Lpl Lipoprotein lipase in Mus musculus

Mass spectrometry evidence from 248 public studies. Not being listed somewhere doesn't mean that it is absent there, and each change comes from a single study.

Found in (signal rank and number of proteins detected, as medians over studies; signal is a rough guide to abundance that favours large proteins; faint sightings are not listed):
- bronchoalveolar lavage fluid [rank 310 of 1900 (2 studies, 240 to 390)]
- lymph node fibroblastic reticular cells [rank 390 of 2800 (1 study)]
- right ventricle [rank 530 of 4800 (4 studies, 340 to 660)]
- left atrium [rank 560 of 5300 (2 studies, 550 to 570)]
- gonadal adipose tissue [rank 660 of 6400 (1 study)]
- adipose tissue [rank 710 of 6500 (1 study)]
- left ventricle [rank 640 of 4700 (6 studies, 410 to 1200)]
- right atrium [rank 700 of 5500 (2 studies, 580 to 820)]
- 3T3-L1 adipocytes [rank 540 of 3000 (1 study)]
- gonadal white adipose tissue [rank 330 of 1000 (1 study)]
- heart left ventricle [rank 550 of 2900 (7 studies, 310 to 1000)]
- ascites [rank 430 of 1500 (2 studies, 290 to 560)]
- epididymal white adipose tissue [rank 780 of 4800 (5 studies, 460 to 1100)]
- heart [rank 660 of 3400 (35 studies, middle half 520 to 750)]
- urine [rank 280 of 610 (3 studies, 250 to 350)]
- gonadal white adipocytes [rank 990 of 7600 (1 study)]
- subcutaneous adipose tissue [rank 900 of 6200 (2 studies, 390 to 1400)]
- cardiomyocytes [rank 500 of 1800 (3 studies, 420 to 970)]
- visceral adipose tissue [rank 980 of 6300 (2 studies, 450 to 1500)]
- subcutaneous white adipose tissue [rank 1000 of 6100 (3 studies, 720 to 1300)]
- N9 microglia [rank 1000 of 6300 (1 study)]
- heart infarct border zone [rank 740 of 2900 (1 study)]
- RAW264.7 cells [rank 750 of 2800 (5 studies, 140 to 3300)]
- diaphragm [rank 1100 of 6100 (1 study)]
- lung fibroblasts [rank 1200 of 7100 (1 study)]
- blood serum [rank 520 of 950 (2 studies, 420 to 620)]
- soleus muscle [rank 1200 of 4800 (5 studies, 710 to 1400)]
- blood plasma [rank 550 of 960 (7 studies, 430 to 820)]
- brown adipose tissue [rank 1100 of 3800 (12 studies, middle half 900 to 1600)]
- bone marrow-derived macrophages [rank 1300 of 5100 (11 studies, middle half 890 to 2200)]
- BV-2 cells [rank 1600 of 6200 (3 studies, 1100 to 3000)]
- quadriceps muscle [rank 1300 of 4000 (3 studies, 950 to 1900)]
- RAW264.7 cells (Mus musculus with Streptococcus suis) [rank 1100 of 2800 (1 study)]
- muscle-tendon junction [rank 1300 of 3400 (1 study)]
- alveolar macrophages [rank 1400 of 4000 (1 study)]
- skeletal muscle fibers [rank 970 of 1800 (1 study)]
- pancreatic islets [rank 1800 of 5900 (5 studies, 910 to 2200)]
- tendon [rank 1400 of 3600 (1 study)]
- peritoneal macrophages [rank 2000 of 6800 (1 study)]
- cultured microglia [rank 2000 of 7000 (1 study)]
- immortalized bone marrow-derived macrophages [rank 1700 of 4800 (4 studies, 1400 to 3000)]
- Hoxb8-derived macrophages [rank 1800 of 5100 (2 studies, 1100 to 2500)]
- bone marrow-derived dendritic cells [rank 1400 of 2900 (2 studies, 1200 to 1600)]
- hepatoma cells [rank 2500 of 8600 (1 study)]
- gastrocnemius muscle [rank 1900 of 4700 (2 studies, 1000 to 2700)]
- lung [rank 2300 of 6300 (13 studies, middle half 2100 to 3200)]
- macrophages [rank 2200 of 5500 (2 studies, 720 to 3700)]
- glomeruli [rank 2900 of 9700 (1 study)]
- bone marrow-derived dendritic cells (Mus musculus with Murine coronavirus) [rank 1600 of 2600 (1 study)]
- immortalized macrophages [rank 2300 of 4900 (1 study)]
- mammary xenograft tumor (Homo sapiens with Mus musculus) [rank 3000 of 8100 (1 study)]
- muscle [rank 2000 of 3500 (2 studies, 1600 to 2400)]
- gastric epithelial cells [rank 2300 of 4400 (1 study)]
- glomerulus [rank 2800 of 6300 (3 studies, 1900 to 3400)]
- thoracic aorta [rank 3200 of 7900 (1 study)]
- kidney glomerulus [rank 3500 of 8800 (1 study)]
- J774A.1 cells [rank 2900 of 5900 (1 study)]
- kidney [rank 2900 of 5800 (12 studies, middle half 2500 to 3400)]
- kidney tubules [rank 3000 of 6100 (2 studies)]
- IMG microglial cells [rank 3400 of 7700 (2 studies, 2900 to 4000)]
- cultured hippocampal neurons [rank 2600 of 4400 (1 study)]
- skeletal muscle [rank 2500 of 3800 (9 studies, middle half 1400 to 2600)]
- liver-recruited macrophages [rank 2800 of 4600 (1 study)]
- blood myeloid cells [rank 3200 of 6000 (1 study)]
- primary neurons [rank 4000 of 9200 (1 study)]
- lung neutrophils [rank 2600 of 3800 (1 study)]
- peritoneal mast cells [rank 3000 of 4700 (1 study)]
- pancreas [rank 3900 of 7400 (2 studies, 3100 to 4600)]
- peritoneal exudate cells [rank 3200 of 4700 (1 study)]
- liver [rank 3900 of 7100 (10 studies, middle half 3200 to 5100)]
- lung tumor [rank 3100 of 4400 (1 study)]
- NIH-3T3 cells [rank 3300 of 4900 (1 study)]
- embryonic fibroblasts [rank 4500 of 8800 (1 study)]
- sciatic nerve [rank 4100 of 7000 (3 studies, 3500 to 5000)]
- preosteoclasts [rank 3700 of 5600 (1 study)]
- hippocampal neurons [rank 4400 of 8000 (1 study)]
- MEF cells [rank 3600 of 5100 (1 study)]
- splenic red pulp macrophages [rank 4000 of 6400 (1 study)]
- striatum [rank 5100 of 8800 (1 study)]
- embryonic stem cells [rank 4800 of 7200 (1 study)]
- brain [rank 5900 of 11000 (1 study)]
- stomach [rank 5000 of 7700 (3 studies, 3100 to 5100)]
- fibroblasts [rank 5200 of 7900 (1 study)]
- somites [rank 5300 of 7800 (1 study)]

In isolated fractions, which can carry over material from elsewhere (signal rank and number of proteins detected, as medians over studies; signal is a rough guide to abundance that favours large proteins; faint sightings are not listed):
- RAW264.7 cells, phagosomes [rank 37 of 2800 (1 study)]
- RAW264.7 osteoclast-like cells, extracellular vesicles [rank 19 of 610 (1 study)]
- RAW264.7 cells, culture medium [rank 35 of 680 (1 study)]
- heart, amyloid fibrils [rank 35 of 310 (1 study)]
- bone marrow-derived macrophages, culture medium [rank 91 of 1200 (1 study)]
- astrocytes, culture medium [rank 180 of 3400 (1 study)]
- bronchoalveolar lavage fluid, extracellular vesicles [rank 47 of 220 (1 study)]
- bone marrow-derived macrophages, extracellular vesicles [rank 100 of 830 (1 study)]
- adipocytes, extracellular vesicles [rank 170 of 1800 (1 study)]
- reprogrammed hepatocytes, culture medium [rank 180 of 1700 (1 study)]
- bone marrow, membranes [rank 450 of 8500 (1 study)]
- bone marrow c-Kit+ cells, culture medium [rank 170 of 1000 (1 study)]
- heart left ventricle, soluble fraction [rank 360 of 3800 (1 study)]
- brown adipocytes, mitochondria [rank 340 of 3200 (1 study)]
- blood serum, glycoprotein enrichment [rank 160 of 600 (1 study)]
- MIN6 cells, extracellular vesicles [rank 220 of 1100 (1 study)]
- heart, membranes [rank 470 of 3800 (2 studies, 440 to 490)]
- liver, extracellular matrix [rank 460 of 2800 (1 study)]
- gonadal white adipocytes, culture medium [rank 740 of 6900 (1 study)]
- bone marrow-derived dendritic cells, phagosomes [rank 430 of 2300 (1 study)]
- blood serum, depleted of abundant proteins [rank 380 of 1700 (2 studies, 150 to 620)]
- bone marrow-derived macrophages, phagosomes [rank 440 of 2100 (1 study)]
- blood plasma, extracellular vesicles [rank 390 of 1700 (2 studies, 330 to 450)]
- heart, decellularized extracellular matrix [rank 510 of 2600 (1 study)]
- lung, extracellular vesicles [rank 620 of 3600 (1 study)]
- J774 macrophages, light membranes [rank 670 of 3100 (1 study)]
- heart, mitochondria [rank 610 of 2500 (2 studies, 440 to 780)]
- bone marrow, cytoplasm [rank 1700 of 7300 (1 study)]
- kidney, nuclear extract [rank 2000 of 7200 (1 study)]

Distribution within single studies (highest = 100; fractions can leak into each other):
- cultured microglia 100, BV-2 cells 47
- kidney 100, brain 39, liver 31
- gonadal adipose tissue 100, heart 96, subcutaneous white adipose tissue 90, skeletal muscle 14, down to large intestine 4

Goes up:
- high-fat diet vs normal chow diet — aorta arch of adult male Ldlr-/- mice — 5.2-fold (n=5)
- anti-IgM + anti-CD40 + IL-4 (40 h) vs naive — B cells purified from lymph nodes of adult C57BL/6 mice — quantified only in IgM + CD40 + IL-4 (n=3)
- anti-IgM + IL-4 (40 h) vs naive — B cells purified from lymph nodes of adult C57BL/6 mice — quantified only in IgM + IL-4 (n=3)
- voluntary wheel running vs sedentary, male mice at ZT4 — biceps femoris muscle of young mice — 1.8-fold (n=3)
- voluntary wheel running vs sedentary, male mice at ZT16 — biceps femoris muscle of young mice — 1.5-fold (n=3)
- voluntary wheel running vs sedentary, female mice at ZT4 — biceps femoris muscle of young mice — 1.9-fold (n=3)
- 5 days after Trypanosoma brucei brucei infection vs before infection, in control Black mice — blood plasma of C57BL/6 (Black) mice — 3.2-fold (n=4)
- 5 days after Trypanosoma brucei brucei infection vs before infection, in haptoglobin-knockout mice — blood plasma of haptoglobin-knockout mice — 6.5-fold (n=4)
- 12 days after Trypanosoma brucei brucei infection vs before infection, in haptoglobin-knockout mice — blood plasma of haptoglobin-knockout mice — 3.8-fold (n=3)
- adenine-induced chronic kidney disease vs control diet, both vehicle-treated — tibial bone marrow of adult male C57BL/6JCrl mice — 1.7-fold (n=5)
- Compound 27 Elovl1 inhibitor (5 days) vs vehicle — cytoplasmic fraction of bone marrow cells from INR leukemic mice co-cultured with bone marrow endothelial cells — 3.5-fold (n=3)
- LPS plus dexamethasone vs LPS alone (24 h) — bone marrow-derived macrophages differentiated in vitro with M-CSF from C57BL/6J mice — 1.8-fold (n=4)
- LPS (48 h) vs unchallenged, wild type mice — bronchoalveolar lavage fluid of mice — 2-fold
- 12 weeks high-fat diet vs chow diet, in wild type — brown adipose tissue of mice — 1.6-fold (n=4)
- lysolecithin lesion at 7 dpi vs no injection — corpus callosum of mice — quantified only in 7 dpi (n=4)
- lysolecithin lesion at 14 dpi vs no injection — corpus callosum of mice — quantified only in 14 dpi (n=5)
- CYLD-deficient vs wild-type, day 3 of reprogramming — mouse embryonic fibroblasts and early iPSC colonies during reprogramming with Yamanaka factors — 5.4-fold (n=3)
- CYLD-deficient vs wild-type, day 4 of reprogramming — mouse embryonic fibroblasts and early iPSC colonies during reprogramming with Yamanaka factors — 5.3-fold (n=3)
- day 3 vs day 0 of reprogramming, CYLD-deficient — mouse embryonic fibroblasts and early iPSC colonies during reprogramming with Yamanaka factors — quantified only in KO day 3 (n=3)
- voluntary wheel running vs sedentary, male mice at ZT4 — gastrocnemius muscle of young mice — 2-fold (n=3)
- 6-AN/Cys@ZIF-8 (24 h) vs untreated — mouse Hepa1-6 hepatoma cells — 1.6-fold (n=4)
- transfected Kdo2-lipid A (1 ng/mL, 24 h) vs untreated — immortalized bone-marrow-derived macrophages from mice — 1.5-fold (n=3)
- Pam3CSK4 priming then transfected Kdo2-lipid A vs untreated — immortalized bone-marrow-derived macrophages from mice — 1.5-fold (n=3)
- Pam3CSK4 priming then transfected lipid IVa vs untreated — immortalized bone-marrow-derived macrophages from mice — 1.6-fold (n=3)
- high-fat diet-induced obesity vs chow-fed control — inguinal white adipose tissue of adult male C57BL/6J mice — 2-fold (n=5)
- DEN-induced tumor vs saline-treated liver — mitochondria isolated from liver of adult C3H/HeJ mice — 3.6-fold (n=8)
- DEN-induced tumor vs nontumor tissue of DEN-treated mice — mitochondria isolated from liver of adult C3H/HeJ mice — 5.3-fold (n=9)
- CCl4 vs olive oil control — liver of male C57BL/6 mice — 3-fold (n=3)
- hepatocyte Tsc1 knockout with RagA GTP vs wild type — livers of adult female mice after 24 h fasting — 1.4-fold (n=4)
- liver-specific Lonp1 knockout vs wild type — liver of mice — 2.1-fold (n=3)
- hepatocyte-specific Atg7 knockout vs control — cytoplasmic fraction of livers from 3-month-old C57BL/6 mice — 2.1-fold
- siRNA knockdown vs negative control siRNA — cultured NG2-positive pericytes from mouse skin — 3.4-fold (n=3)
- DMXAA (4 h) vs DMSO — serum-free conditioned medium of mouse RAW264.7 macrophage cells — 2.4-fold (n=3)
- 14-week-old vs 4-week-old females — sciatic nerve of C57BL/6J mice — 2.3-fold (n=3)
- proximal tubule megalin deletion vs Cre-negative control, before cardiac arrest and CPR — 24 h urine collections from adult LRP2(fl/fl);apoE-Cre mice — 12-fold (n=2)

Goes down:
- Lactobacillus reuteri lysate vs untreated, day 2 of differentiation — 3T3-L1 adipocytes differentiated in culture — 2.9-fold (n=4)
- Lactobacillus reuteri lysate vs untreated, day 8 of differentiation — 3T3-L1 adipocytes differentiated in culture — 2.4-fold (n=4)
- MHV-A59 infection (16 h) vs mock — GM-CSF-induced bone marrow-derived dendritic cells from mice — 3-fold (n=3)
- MHV-A59 infection (24 h) vs mock — GM-CSF-induced bone marrow-derived dendritic cells from mice — 2.7-fold (n=3)
- M1 polarisation vs M0, wild-type macrophages — conditioned medium (secretome) of cultured wild-type mouse bone marrow-derived macrophages — 18-fold (n=4)
- M1 polarisation vs M0, c-Rel knockout macrophages — conditioned medium (secretome) of cultured c-Rel knockout mouse bone marrow-derived macrophages — 2.8-fold (n=4)
- LPS (10 ng/ml, 24 h) vs untreated — bone marrow-derived macrophages differentiated in vitro with M-CSF from C57BL/6J mice — 5-fold (n=4)
- 8 weeks high-fat diet vs 8 weeks regular chow — epididymal visceral white adipose tissue of mice — 1.7-fold (n=5)
- 4 weeks high-fat diet then 4 weeks chow vs 8 weeks regular chow — epididymal visceral white adipose tissue of mice — 1.8-fold (n=5)
- medium from Atg7 knockout adipocytes vs medium from wild type adipocytes, both on high-fat diet — medium conditioned for 24 h by gonadal white adipose tissue adipocytes from high-fat-diet-fed mice — 2.2-fold (n=4)
- Ssbp1 knockout vs control — ultrapure mitochondria isolated from hearts of 17-week-old mice — 1.7-fold (n=5)
- heterozygous Chchd10 mutant knock-in vs wild type — heart tissue of mice — 1.6-fold (n=4)
- cardiac-specific Cox10 knockout vs wild type — heart of young mice — 1.7-fold (n=5)
- Rbm20 P635L knock-in vs wild type — NP-40 soluble fraction of left ventricles of 14-17 week old mice — 1.4-fold (n=6)
- Rbm20 R636Q knock-in vs wild type — NP-40 soluble fraction of left ventricles of 14-17 week old mice — 1.5-fold (n=6)
- CCDC134 knockout vs control sgRen — Hoxb8-immortalized myeloid progenitors from C57BL/6 mice differentiated into macrophages in culture — 2-fold (n=4)
- LPS (24 h) vs untreated, in wild type cells — immortalized adult-derived mouse microglial (IMG) cells — 1.7-fold (n=3)
- Mycobacterium tuberculosis infection (MOI 5, 24 h) vs uninfected — J774.2 mouse macrophage cells — 3.9-fold (n=3)
- Coxiella burnetii infection vs uninfected — extracellular vesicles from J774 mouse macrophage cultures — 1.7-fold
- unilateral ureteral obstruction vs sham operation — kidney of adult mice — 2.8-fold (n=5)
- 30% caloric restriction vs ad libitum feeding, both with vehicle — kidney of adult male C57Bl6 mice — 2.3-fold (n=5)
- ischemia-reperfusion injury vs sham, both on control diet — kidney of male mice — 2-fold (n=3)
- NPLC0393 vs no NPLC0393, both with CCl4 — liver of male C57BL/6 mice — 2.4-fold (n=3)
- Neisseria OMVs (50 µg/mL, 24 h) vs PBS — mouse macrophages in culture — 2.4-fold (n=3)
- Ba-EVs (periodontitis model) vs control EVs — extracellular vesicles from mouse macrophage cultures — 2.7-fold (n=3)
- LPS (100 ng/ml, 24 h) vs untrained — macrophages differentiated in culture from mouse Hoxb8 progenitors with M-CSF — 2.8-fold (n=4)
- poly(I:C) (10 µg/ml, 24 h) vs untrained — macrophages differentiated in culture from mouse Hoxb8 progenitors with M-CSF — 3.3-fold (n=4)
- APP NL-G-F knock-in vs wild type, 6 months old — CD11b-positive microglia isolated from cerebrum of mice — 2.7-fold (n=3)
- APP NL-G-F knock-in vs wild type, 12 months old — CD11b-positive microglia isolated from cerebrum of mice — 2.8-fold (n=3)
- monocytic MDSC vs TAM — purified monocytic myeloid-derived suppressor cells differentiated ex vivo from bone marrow of C57BL/6 mice vs ex vivo differentiated bone marrow-derived myeloid cells of C57BL/6 mice cultured in B16F0-MCSF conditioned medium — 7.7-fold (n=3)
- Erk1 R84H vs wild-type Erk1, day 1 — NIH3T3 mouse fibroblast stable clones expressing human Erk1 — 4.8-fold (n=3)
- Erk1 R84S vs wild-type Erk1, day 3 — NIH3T3 mouse fibroblast stable clones expressing human Erk1 — 4-fold (n=3)
- Erk1 R84H vs wild-type Erk1, day 3 — NIH3T3 mouse fibroblast stable clones expressing human Erk1 — 6.3-fold (n=3)
- BB94 vs DMSO — conditioned medium of cultured pancreatic cancer cells derived from KPCP mouse tumors — 1.7-fold (n=3)
- beta-cell Atg7 knockout vs littermate control — islets of Langerhans from young adult mice — 1.3-fold (n=3)
- 24 h 2D culture of primary hepatocytes vs whole liver — primary hepatocytes isolated from liver of adult male C57BL/6NTac mice and 2D-cultured vs liver of adult male C57BL/6NTac mice — quantified only in Liver (n=8)
- IFN-γ and LPS (24 h) vs untreated — mouse RAW264.7 macrophage cell line — 6.5-fold (n=3, technical repeats)
- repeated LPS stimulation (LPS-tolerant) vs untreated — serum-free culture medium (secretome) of mouse RAW264.7 macrophages — 8.7-fold (n=4)
- repeated LPS stimulation (LPS-tolerant) vs single LPS stimulation — serum-free culture medium (secretome) of mouse RAW264.7 macrophages — 9.2-fold (n=4)
- Psmb7 knockout vs ROSA control knockout, untreated — RAW264.7-Dox-Cas9 mouse macrophage cells with Cas9 induced by doxycycline — 1.7-fold (n=3)
- LPS vs untreated, in ROSA control knockout cells — RAW264.7-Dox-Cas9 mouse macrophage cells with Cas9 induced by doxycycline — 2.1-fold (n=3)
- Pkp2 conditional knockout vs control — right ventricle of mice — 1.4-fold (n=5)
- spared nerve injury vs sham surgery, 7 days after — sciatic nerve of 4-week-old female mice — 2-fold (n=6)
- spared nerve injury vs sham surgery, 14 days after — sciatic nerve of 4-week-old female mice — 1.8-fold (n=5)

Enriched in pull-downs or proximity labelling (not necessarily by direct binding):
- BMAL1 pull-down vs IgG, nucleoplasmic fraction at ZT20 — pull-downs from nucleoplasmic fractions of livers of wild-type mice vs pull-downs from pooled nucleoplasmic and nucleolar fractions of livers of wild-type mice — 50-fold (n=4)
- BMAL1 pull-down vs IgG, nucleolar fraction at ZT20 — pull-downs from nucleolar fractions of livers of wild-type mice vs pull-downs from pooled nucleoplasmic and nucleolar fractions of livers of wild-type mice — 37-fold (n=4)
- biotin added vs no biotin, after yeast cell uptake — streptavidin pull-downs from mouse MuTuDC dendritic cells expressing TurboID-IRAP — quantified only in with biotin (n=4)

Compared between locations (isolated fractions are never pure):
- kidney vs brain — Mus musculus — 2.5-fold higher (n=2)
- kidney vs liver, ZT4 — Mus musculus nuclear extract — 5-fold higher (n=3)
- kidney vs liver, ZT7 — Mus musculus nuclear extract — 3.4-fold higher (n=3)
- kidney vs liver, ZT10 — Mus musculus nuclear extract — 2.7-fold higher (n=3)
- lung vs liver, ZT7 — Mus musculus nuclear extract — 2.3-fold higher (n=3)
- lung vs liver, ZT10 — Mus musculus nuclear extract — 2.5-fold higher (n=3)
- right atrium vs right ventricle — heart tissue of mice — 1.9-fold lower (n=3)

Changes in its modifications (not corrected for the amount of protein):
- T180 phosphorylation (P11152): insulin (100 nM, 10 min) vs no insulin, in dexamethasone-treated cells — mouse 3T3-L1 adipocytes differentiated in culture — 2.9-fold higher (n=4)
- T180 phosphorylation (P11152): insulin (100 nM, 10 min) vs no insulin, in TNF-treated cells — mouse 3T3-L1 adipocytes differentiated in culture — 2.1-fold higher (n=4)
- T180 phosphorylation (P11152): insulin (100 nM, 10 min) vs no insulin, in MPQ-treated cells — mouse 3T3-L1 adipocytes differentiated in culture — 3.5-fold higher (n=4)
- T180 phosphorylation (P11152): dexamethasone vs untreated, both unstimulated — mouse 3T3-L1 adipocytes differentiated in culture — 1.7-fold lower (n=4)